# Proteome of mouse metaphase II oocytes [1-353 of 5307]

Mouse oocytes arrested at metaphase of the second meiotic division (MII), the stage at which they are ovulated and fertilised, were lysed whole and their proteins measured with an ultrasensitive low-input proteomics workflow. At this stage the oocyte holds the maternal protein stock that supports the embryo until its own genome is activated.

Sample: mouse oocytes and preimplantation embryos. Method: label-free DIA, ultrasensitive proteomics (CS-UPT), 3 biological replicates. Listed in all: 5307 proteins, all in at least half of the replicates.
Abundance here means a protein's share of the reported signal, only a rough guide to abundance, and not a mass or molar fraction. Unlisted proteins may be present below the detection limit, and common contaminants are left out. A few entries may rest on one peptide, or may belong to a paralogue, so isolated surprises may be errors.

Ldhb [P16125]: 1.9%; Padi6 [Q8K3V4]: 1.7%; Ooep [Q9CWE6]: 1.5%; Prdx1 [P35700]: 1.3%; Dnmt1 [P13864]: 1.3%; Zp3 [P10761]: 1.3%; Pla2g4c [Q64GA5]: 1.1%; Nlrp14 [Q6B966]: 1.1%; Hsp90b1 [P08113]: 1%; Hspa8 [P63017]: 0.97%; Pdia3 [P27773]: 0.95%; Uhrf1 [Q8VDF2]: 0.9%; Hsp90ab1 [P11499]: 0.89%; Tubb4b [P68372]: 0.8%; Bpgm [P15327]: 0.73%; Akr1b1 [P45376]: 0.66%; Rdx [P26043]: 0.65%; Tle6 [Q9WVB3]: 0.64%; Pebp1 [P70296]: 0.62%; Zp2 [P20239]: 0.59%; Phaf1 [Q922R1]: 0.58%; Ubb/Ubc [P0CG49]: 0.57%; Actc1 [P68033]: 0.53%.
Uchl1 [Q9R0P9]: 0.52%; Khdc3 [Q9CWU5]: 0.52%; Pecr [Q99MZ7]: 0.51%; Prdx4 [O08807]: 0.51%; Ckb [Q04447]: 0.5%; Hsp90aa1 [P07901]: 0.5%; Zp1 [Q62005]: 0.49%; Pkm [P52480]: 0.48%; Tuba1a [P68369]: 0.47%; Hspa5 [P20029]: 0.46%; Ube2d3 [P61079]: 0.45%; Ywhaz [P63101]: 0.45%; G6pdx [Q00612]: 0.43%; Aldh2 [P47738]: 0.41%; Spin1 [Q61142]: 0.4%; Ldha [P06151]: 0.4%; Nudt5 [Q9JKX6]: 0.4%; Zbed3 [Q9D0L1]: 0.39%; Cltc [Q68FD5]: 0.39%; Nlrp5 [Q9R1M5]: 0.39%; Gdpd1 [Q9CRY7]: 0.38%; Prdx2 [Q61171]: 0.38%; Actbl2 [Q8BFZ3]: 0.38%.
Nlrp4f [Q66X05]: 0.37%; Sugt1 [Q9CX34]: 0.37%; Cfl1 [P18760]: 0.37%; Hspe1 [Q64433]: 0.34%; P4hb [P09103]: 0.34%; Hspd1 [P63038]: 0.32%; Anxa7 [Q07076]: 0.32%; Cryl1 [Q99KP3]: 0.31%; Ywhag [P61982]: 0.31%; Aldh9a1 [Q9JLJ2]: 0.31%; Akr1a1 [Q9JII6]: 0.3%; Adss2 [P46664]: 0.3%; Aass [Q99K67]: 0.29%; Aldoa [P05064]: 0.29%; Nlrp4a [Q8BU40]: 0.29%; Nudc [O35685]: 0.28%; Paox [Q8C0L6]: 0.27%; Npm2 [Q80W85]: 0.27%; Ezhip [B1B0V2]: 0.26%; Eif4a1 [P60843]: 0.26%; Acat1 [Q8QZT1]: 0.26%; Nlrp9b [Q66X22]: 0.25%; Gyg1 [Q9R062]: 0.25%.
Eef2 [P58252]: 0.25%; Ogdh [Q60597]: 0.25%; Ran [P62827]: 0.24%; Oas1d [Q8VI95]: 0.24%; Hsph1 [Q61699]: 0.24%; Actg1 [P63260]: 0.23%; Gapdh [P16858]: 0.22%; Astl [Q6HA09]: 0.22%; Eef1a1 [P10126]: 0.21%; Sod1 [P08228]: 0.21%; Lcp1 [Q61233]: 0.2%; Dld [O08749]: 0.19%; Hyou1 [Q9JKR6]: 0.19%; Vcp [Q01853]: 0.19%; Nsf [P46460]: 0.19%; Atp5f1a [Q03265]: 0.19%; Cs [Q9CZU6]: 0.18%; Kpnb1 [P70168]: 0.18%; Gsta1 [P13745]: 0.18%; Gdi2 [Q61598]: 0.18%; Hspa9 [P38647]: 0.17%; Vat1 [Q62465]: 0.17%; Bcl2l10 [Q9Z0F3]: 0.17%.
Rufy1 [Q8BIJ7]: 0.17%; Aldh7a1 [Q9DBF1]: 0.17%; Ywhab [Q9CQV8]: 0.17%; Ppia [P17742]: 0.17%; Mvp [Q9EQK5]: 0.16%; Gstm5 [P48774]: 0.16%; Sugp1 [Q8CH02]: 0.16%; Mtmr14 [Q8VEL2]: 0.16%; Eno1 [P17182]: 0.16%; Prdx5 [P99029]: 0.16%; Arg2 [O08691]: 0.16%; Tpd52 [Q62393]: 0.16%; Tubb6 [Q922F4]: 0.15%; Uba1 [Q02053]: 0.15%; Plaa [P27612]: 0.15%; Miox [Q9QXN5]: 0.15%; Slc25a31 [Q3V132]: 0.15%; Dppa5a [Q9CQS7]: 0.15%; Calr [P14211]: 0.15%; Cct3 [P80318]: 0.14%; Ggct [Q9D7X8]: 0.14%; Gda [Q9R111]: 0.14%; Hspa4 [Q61316]: 0.14%.
Wdr1 [O88342]: 0.14%; Skp1 [Q9WTX5]: 0.14%; Slc25a5 [P51881]: 0.14%; Ybx2 [Q9Z2C8]: 0.13%; Cct8 [P42932]: 0.13%; Gsta4 [P24472]: 0.13%; Cul1 [Q9WTX6]: 0.13%; Dlst [Q9D2G2]: 0.13%; Mdh2 [P08249]: 0.13%; Gdf9 [Q07105]: 0.13%; Idh3a [Q9D6R2]: 0.13%; Cand1 [Q6ZQ38]: 0.13%; Psmd5 [Q8BJY1]: 0.13%; Kbtbd8 [Q3UQV5]: 0.12%; Nsfl1c [Q9CZ44]: 0.12%; Arhgdia [Q99PT1]: 0.12%; Igf2bp2 [Q5SF07]: 0.12%; Ddx6 [P54823]: 0.12%; Gmds [Q8K0C9]: 0.12%; Ak2 [Q9WTP6]: 0.12%; Sh3bgrl3 [Q91VW3]: 0.12%; Eef1d [P57776]: 0.12%; Tmem14c [Q9CQN6]: 0.12%.
Slc25a3 [Q8VEM8]: 0.12%; Copa [Q8CIE6]: 0.11%; Ak4 [Q9WUR9]: 0.11%; Arf5 [P84084]: 0.11%; St13 [Q99L47]: 0.11%; Otub1 [Q7TQI3]: 0.11%; Cct7 [P80313]: 0.11%; Rab11b [P46638]: 0.11%; Ywhae [P62259]: 0.11%; Rhot1 [Q8BG51]: 0.11%; Ddb1 [Q3U1J4]: 0.11%; Bub1b [Q9Z1S0]: 0.11%; Fam151a [Q8QZW3]: 0.11%; Galm [Q8K157]: 0.11%; Eloc [P83940]: 0.1%; Pcna [P17918]: 0.1%; Pafah1b3 [Q61205]: 0.1%; Pdia6 [Q922R8]: 0.1%; Immt [Q8CAQ8]: 0.1%; Nlrp4e [Q66X19]: 0.1%; Rab7a [P51150]: 0.1%; Atp5f1b [P56480]: 0.1%; Isyna1 [Q9JHU9]: 0.1%.
Pdcd5 [P56812]: 0.099%; Mdh1 [P14152]: 0.099%; Tubb5 [P99024]: 0.098%; Trim32 [Q8CH72]: 0.098%; Calm1/Calm2/Calm3 [P0DP26]: 0.097%; Stip1 [Q60864]: 0.097%; Actb [P60710]: 0.097%; Phb2 [O35129]: 0.096%; Vapa [Q9WV55]: 0.096%; Impdh2 [P24547]: 0.096%; Dnm1l [Q8K1M6]: 0.096%; Pgs1 [Q8BHF7]: 0.095%; Nap1l4 [Q78ZA7]: 0.095%; Myl6 [Q60605]: 0.095%; Tcp1 [P11983]: 0.094%; Fahd2a [Q3TC72]: 0.093%; Rps25 [P62852]: 0.093%; Akr7a2 [Q8CG76]: 0.092%; Fxr1 [Q61584]: 0.092%; Apeh [Q8R146]: 0.092%; Fkbp1a [P26883]: 0.091%; Ddost [O54734]: 0.091%; Srsf1 [Q6PDM2]: 0.089%.
Phb1 [P67778]: 0.089%; Dcakd [Q8BHC4]: 0.088%; Myl12b [Q3THE2]: 0.088%; Rgn [Q64374]: 0.087%; Acox3 [Q9EPL9]: 0.086%; Clint1 [Q99KN9]: 0.084%; Kpna2 [P52293]: 0.083%; Pdia4 [P08003]: 0.082%; Lonp1 [Q8CGK3]: 0.081%; Oas1c [Q924S2]: 0.081%; Tkt [P40142]: 0.081%; Ddx19a [Q61655]: 0.08%; Ppp2r1a [Q76MZ3]: 0.08%; Thop1 [Q8C1A5]: 0.08%; Eef1g [Q9D8N0]: 0.08%; Pcbp1 [P60335]: 0.079%; Tubb2a [Q7TMM9]: 0.078%; Ahcy [P50247]: 0.077%; Tubb2b [Q9CWF2]: 0.077%; Afg3l2 [Q8JZQ2]: 0.076%; Tubb4a [Q9D6F9]: 0.076%; Hsd17b4 [P51660]: 0.075%; Gpi [P06745]: 0.075%.
Glrx [Q9QUH0]: 0.075%; H4c1 [P62806]: 0.075%; Pycr3 [Q9DCC4]: 0.075%; Rab6a [P35279]: 0.074%; Ppa1 [Q9D819]: 0.074%; Marchf5 [Q3KNM2]: 0.074%; Znf496 [Q5SXI5]: 0.074%; Ddx3x [Q62167]: 0.074%; Copb2 [O55029]: 0.073%; Nasp [Q99MD9]: 0.073%; Park7 [Q99LX0]: 0.072%; Rab14 [Q91V41]: 0.072%; Map4 [P27546]: 0.072%; Pdcd6ip [Q9WU78]: 0.071%; Rbbp4 [Q60972]: 0.07%; Pgls [Q9CQ60]: 0.07%; Vdac3 [Q60931]: 0.07%; Rps9 [Q6ZWN5]: 0.069%; Rpl7a [P12970]: 0.069%; Tomm34 [Q9CYG7]: 0.069%; Ywhaq [P68254]: 0.069%; Slbp [P97440]: 0.069%; Cct2 [P80314]: 0.069%.
Hist1h2bp [Q8CGP2]: 0.069%; Rabl3 [Q9D4V7]: 0.068%; Prdx3 [P20108]: 0.068%; H3c1/H3c2 [P68433]: 0.068%; Pls1 [Q3V0K9]: 0.068%; Psmd9 [Q9CR00]: 0.067%; Rhpn2 [Q8BWR8]: 0.067%; Prkcsh [O08795]: 0.067%; Adcy6 [Q01341]: 0.067%; Ldhc [P00342]: 0.067%; Gatd3 [Q9D172]: 0.066%; Pafah1b1 [P63005]: 0.066%; Tbc1d15 [Q9CXF4]: 0.066%; Nipsnap2 [O55126]: 0.066%; Cfl2 [P45591]: 0.066%; Tpi1 [P17751]: 0.065%; Cox4i1 [P19783]: 0.064%; Pgk1 [P09411]: 0.064%; Fabp5 [Q05816]: 0.063%; Hadhb [Q99JY0]: 0.062%; Grhpr [Q91Z53]: 0.062%; Acp1 [Q9D358]: 0.062%; Tmed9 [Q99KF1]: 0.061%.
Rpl13 [P47963]: 0.061%; Snx12 [O70493]: 0.061%; Tacc3 [Q9JJ11]: 0.06%; Atp6v1b2 [P62814]: 0.06%; Cops4 [O88544]: 0.06%; Psmb6 [Q60692]: 0.06%; Aifm1 [Q9Z0X1]: 0.06%; Rpl7 [P14148]: 0.06%; Naxe [Q8K4Z3]: 0.059%; Upf1 [Q9EPU0]: 0.059%; Apoo [Q9DCZ4]: 0.059%; Get3 [O54984]: 0.059%; Srm [Q64674]: 0.059%; Myh9 [Q8VDD5]: 0.059%; Canx [P35564]: 0.059%; Pank2 [Q7M753]: 0.058%; Hint1 [P70349]: 0.058%; Carhsp1 [Q9CR86]: 0.057%; Fh [P97807]: 0.057%; Ube2m [P61082]: 0.057%; Tpt1 [P63028]: 0.057%; Cct6a [P80317]: 0.057%; Arcn1 [Q5XJY5]: 0.057%.
Flnb [Q80X90]: 0.056%; Rpl6 [P47911]: 0.056%; Ube2g1 [P62254]: 0.056%; Atp5if1 [O35143]: 0.056%; Syt5 [Q9R0N5]: 0.056%; Crym [O54983]: 0.056%; Cep162 [Q6ZQ06]: 0.055%; Capza1 [P47753]: 0.055%; Ndufa4 [Q62425]: 0.055%; Atp5po [Q9DB20]: 0.055%; Rpl18 [P35980]: 0.055%; Ddt [O35215]: 0.055%; Txnl1 [Q8CDN6]: 0.055%; Elmod2 [Q8BGF6]: 0.054%; Mecr [Q9DCS3]: 0.054%; Chchd3 [Q9CRB9]: 0.054%; Rps14 [P62264]: 0.054%; Cdo1 [P60334]: 0.054%; Rpl3 [P27659]: 0.054%; Lsm3 [P62311]: 0.054%; Txndc5 [Q91W90]: 0.054%; Fkbp2 [P45878]: 0.054%; Rpsa [P14206]: 0.054%.
Fbxw15 [L7N1X6]: 0.054%; Tfam [P40630]: 0.054%; Tbca [P48428]: 0.053%; Atp5mf [P56135]: 0.053%; Edc4 [Q3UJB9]: 0.053%; Uqcrfs1 [Q9CR68]: 0.053%; Rac1 [P63001]: 0.052%; Gbe1 [Q9D6Y9]: 0.052%; Lrrc47 [Q505F5]: 0.052%; Dync1h1 [Q9JHU4]: 0.052%; Ahsa1 [Q8BK64]: 0.052%; Psmf1 [Q8BHL8]: 0.051%; Aldh4a1 [Q8CHT0]: 0.051%; Capzb [P47757]: 0.051%; Rab27b [Q99P58]: 0.05%; Hnrnpk [P61979]: 0.05%; Cyb5r3 [Q9DCN2]: 0.05%; Rpl8 [P62918]: 0.05%; Cpt2 [P52825]: 0.05%; Vac14 [Q80WQ2]: 0.05%; Eea1 [Q8BL66]: 0.05%; Eprs1 [Q8CGC7]: 0.05%; Rps4x [P62702]: 0.05%.
Vma22 [Q8VE99]: 0.049%; Pcbp2 [Q61990]: 0.049%; Atp5f1c [Q91VR2]: 0.049%; Uchl3 [Q9JKB1]: 0.048%; Dcaf8 [Q8N7N5]: 0.048%; Fkbp4 [P30416]: 0.048%; Tpd52l2 [Q9CYZ2]: 0.048%; Ecpas [Q6PDI5]: 0.048%; Dstn [Q9R0P5]: 0.048%; Iars1 [Q8BU30]: 0.048%; Rpn1 [Q91YQ5]: 0.047%; Eef1b [O70251]: 0.047%; Rab21 [P35282]: 0.046%; Rars1 [Q9D0I9]: 0.046%; Vta1 [Q9CR26]: 0.046%; Rbx1 [P62878]: 0.046%; Ppib [P24369]: 0.046%; Ptbp2 [Q91Z31]: 0.046%; Cox6c [Q9CPQ1]: 0.045%; Daglb [Q91WC9]: 0.045%; Ube2i [P63280]: 0.045%; Rfpl4a [Q8VH31]: 0.045%; Pabpc1 [P29341]: 0.044%.
Lsm14b [Q8CGC4]: 0.044%; Coro1c [Q9WUM4]: 0.044%; Rnf114 [Q9ET26]: 0.044%; Rps23 [P62267]: 0.044%; Krt8 [P11679]: 0.044%; Actn1 [Q7TPR4]: 0.043%; Tcl1b2 [P56841]: 0.043%; Ube2v1 [Q9CZY3]: 0.043%.

The most abundant proteins include components of the oocyte subcortical maternal complex (Padi6, Ooep, Tle6, Khdc3, Nlrp5) and the related Nlrp14 and Nlrp4f. The three zona pellucida glycoproteins Zp1, Zp2 and Zp3 also rank highly. The maintenance DNA methylation factors Dnmt1 and Uhrf1, which are stored in large amounts in the oocyte, rank near the top as well.